== Oryza sativa Os05g0375400 ('putative beta-1,3-glucanase) ==

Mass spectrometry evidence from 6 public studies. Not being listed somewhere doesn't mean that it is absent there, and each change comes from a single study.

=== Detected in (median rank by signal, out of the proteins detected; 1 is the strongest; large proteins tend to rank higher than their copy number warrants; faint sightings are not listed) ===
* shoot (Oryza sativa with Rhizoctonia solani)	no. 280 of 4300 (1 study)
* shoot	no. 420 of 4300 (1 study)
* seedling	no. 1200 of 4200 (1 study)
* leaf	no. 1800 of 7700 (4 studies, 610 to 7000)
* seed	no. 4000 of 6000 (1 study)

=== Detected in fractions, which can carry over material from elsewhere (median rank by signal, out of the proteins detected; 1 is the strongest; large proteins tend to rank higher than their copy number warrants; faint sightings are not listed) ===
* shoot, extracellular vesicles (Oryza sativa with Rhizoctonia solani)	no. 590 of 3300 (1 study)
* shoot, extracellular vesicles	no. 670 of 3900 (1 study)

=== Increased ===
* leaves of two-week-old hydroponically grown rice plants | 150 mM NaCl (12 h) vs untreated | 2.2× (n=3)

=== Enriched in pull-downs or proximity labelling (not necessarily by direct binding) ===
* pull-downs from native extracts of 2-week-old rice seedlings | pull-down from GPX1-overexpressing line vs wild type | 4.6× (n=3)

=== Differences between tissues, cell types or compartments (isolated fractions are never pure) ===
* Oryza sativa | seed vs leaf | 12× lower (n=3)